TBC1D15 – Rab-GAP TBC domain-containing protein in Gallus gallus [F1NBY5]

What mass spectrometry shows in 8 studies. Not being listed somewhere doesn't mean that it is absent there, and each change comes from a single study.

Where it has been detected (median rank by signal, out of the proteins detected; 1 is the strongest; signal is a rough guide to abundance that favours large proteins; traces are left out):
• bursa of Fabricius (Gallus gallus with Reticuloendotheliosis virus): #1300 of 5600 (1 study)
• DT40 cells: #1400 of 5100 (2 studies, 1300 to 1400)
• liver: #1400 of 5300 (1 study)
• midbrain: #1900 of 5800 (1 study)
• brain: #2100 of 6300 (1 study)
• embryonic fibroblasts: #1300 of 2300 (1 study)

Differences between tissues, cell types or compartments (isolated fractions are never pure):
• migrasomes (collagen) vs cell body [Gallus gallus embryo cells]: 1.3× lower (n=3)
• migrasomes (trypsin) vs cell body [Gallus gallus embryo cells]: 1.5× lower (n=2)